CLPX (ATP-dependent clpX-like chaperone, mitochondrial) in Bos taurus

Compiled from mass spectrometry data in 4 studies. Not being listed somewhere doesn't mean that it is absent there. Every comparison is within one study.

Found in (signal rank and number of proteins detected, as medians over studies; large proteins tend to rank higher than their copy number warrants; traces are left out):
blastocyst: #920 of 2000 (1 study)
MDBK cells: #1700 of 3100 (1 study)
granulosa cells: #2000 of 4100 (1 study)
MDBK cells (Bos taurus with Caprine alphaherpesvirus 1): #1800 of 3100 (1 study)
kidney: #3400 of 5200 (1 study)